Arabidopsis thaliana At2g30695 – peptidylprolyl isomerase

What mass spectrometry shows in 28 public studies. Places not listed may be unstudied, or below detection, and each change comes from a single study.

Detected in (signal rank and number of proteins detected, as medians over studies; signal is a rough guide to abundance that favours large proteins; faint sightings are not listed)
rosette: rank 1000 of 2500 (1 study)
seedling: rank 1500 of 4300 (11 studies, middle half 1200 to 2000)
leaf: rank 1300 of 2900 (6 studies, 1000 to 1700)
whole plant: rank 1800 of 4600 (5 studies, 1000 to 2200)
seedling (Arabidopsis thaliana with Actinacidiphila cocklensis): rank 1400 of 2400 (1 study)
seedling (Arabidopsis thaliana with Actinacidiphila bryophytorum): rank 1500 of 2400 (1 study)
shoot: rank 2300 of 5000 (2 studies, 1200 to 3300)

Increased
leaves of hydroponically grown Arabidopsis thaliana Col-0 wild-type plants; cold (5 °C, 7 days) in the dark vs 20 °C at standard light, both with dexamethasone: 3.9x
whole seedlings of Arabidopsis thaliana Col-0 grown 3 days in the dark; 24 h white light vs 0 h (etiolated): 1.7x (n=3)
whole seedlings of Arabidopsis thaliana Col-0 grown 3 days in the dark; 96 h white light vs 0 h (etiolated): 1.7x (n=3)
3-day-old Arabidopsis thaliana seedlings; bpg2-2 mutant vs wild type: 1.5x (n=3)

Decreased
leaves of mature rosette of Arabidopsis thaliana; ciaf1-1 mutant vs wild type Col-0: 1.4x (n=2)
seedlings of Arabidopsis thaliana Col-0; 150 mM NaCl for 2 days vs untreated, in Col-0: 1.5x (n=3)
6-day-old Arabidopsis thaliana Col-0 seedlings; lincomycin vs untreated, in Col-0: 2.6x (n=3)
6-day-old Arabidopsis thaliana gun1-102 mutant seedlings; lincomycin vs untreated, in gun1-102 mutant: 2.9x (n=3)
Arabidopsis thaliana plants; nitrogen starvation vs control with nitrogen, in atg5 knockout: 2x (n=4)
Arabidopsis thaliana plants; nitrogen starvation vs control with nitrogen, in atg7 knockout: 1.8x (n=4)
Arabidopsis thaliana plants; nitrogen starvation vs control with nitrogen, in atg8 nine-gene mutant: 1.9x (n=4)

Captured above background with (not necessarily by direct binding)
streptavidin-enriched biotinylated proteins from aerial parts of estradiol-induced transgenic Arabidopsis thaliana plants; MKK2-TurboID pull-down vs TurboID alone: quantified only in MKK2-TurboID (n=3)